vls Protein valois, Drosophila melanogaster [Q9VIP8]

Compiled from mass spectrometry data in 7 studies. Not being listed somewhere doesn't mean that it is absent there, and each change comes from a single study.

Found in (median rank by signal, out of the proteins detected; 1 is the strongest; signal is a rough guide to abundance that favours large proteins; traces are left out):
testis: no. 1900 of 5700 (1 study)
preblastoderm embryo extract: no. 1500 of 2500 (1 study)
S2R+ cells: no. 2700 of 4200 (1 study)
prepupa: no. 4700 of 6900 (1 study)

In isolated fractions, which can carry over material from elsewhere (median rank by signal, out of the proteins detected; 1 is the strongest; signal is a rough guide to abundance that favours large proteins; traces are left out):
L2-4 cells, cytoplasm: no. 950 of 3300 (1 study)

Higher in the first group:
fat body of third instar Drosophila melanogaster larvae | POLγ exonuclease-deficient mtDNA mutator vs tamas wild-type control | 4.8x (n=4)
Drosophila S2R+ cells | Fl(2)d knockdown vs lacZ control knockdown | 1.6x (n=4)

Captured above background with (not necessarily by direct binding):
anti-GFP pull-downs from 0-2 h Drosophila melanogaster embryos expressing cytoplasmic GFP | GFP-Aub pull-down vs GFP alone | quantified only in GFP-Aub (n=4)
anti-GFP pull-downs from 0-2 h Drosophila melanogaster embryos expressing cytoplasmic GFP | GFP-Aub pull-down in oskar mutant embryos vs GFP alone | quantified only in GFP-Aub osk mutant (n=4)